Proteins released by rat C6 glioma cells after 50 µM proprotein convertase inhibitor

Proprotein convertases such as furin cleave precursor proteins at basic residues to activate growth factors, receptors, adhesion molecules and proteases, many of which promote tumour growth and invasion. Rat C6 glioma cells were starved overnight in low serum and then exposed for 24 hours in serum-free medium to a peptidomimetic convertase inhibitor or to DMSO alone, and the proteins in the cleared medium were compared.

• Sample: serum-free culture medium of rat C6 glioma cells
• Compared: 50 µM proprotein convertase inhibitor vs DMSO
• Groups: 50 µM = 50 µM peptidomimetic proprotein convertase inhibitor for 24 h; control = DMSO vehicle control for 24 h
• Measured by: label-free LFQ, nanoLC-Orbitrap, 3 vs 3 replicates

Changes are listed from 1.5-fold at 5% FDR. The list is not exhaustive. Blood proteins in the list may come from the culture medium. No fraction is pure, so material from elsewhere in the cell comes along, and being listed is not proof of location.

Of 597 proteins tested, none was higher and 6 lower in “50 µM” than in “control”.

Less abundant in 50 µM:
• Itm2b – Integral membrane protein 2B	16×
• Adam15 – Disintegrin and metalloproteinase domain-containing protein 15	6.6×
• Reln – Reelin	4.5×
• Ogdh – 2-oxoglutarate dehydrogenase complex component E1	3.5×
• Chst11 – Carbohydrate sulfotransferase 11	2.3×
• Ptgfrn – Prostaglandin F2 receptor negative regulator	2.2×

Integral membrane protein 2B (BRI2) falls most strongly; it is cleaved by furin, which releases a C-terminal peptide into the medium. ADAM15 and reelin, which also undergo proteolytic maturation, are reduced too, fitting a block in precursor processing and shedding.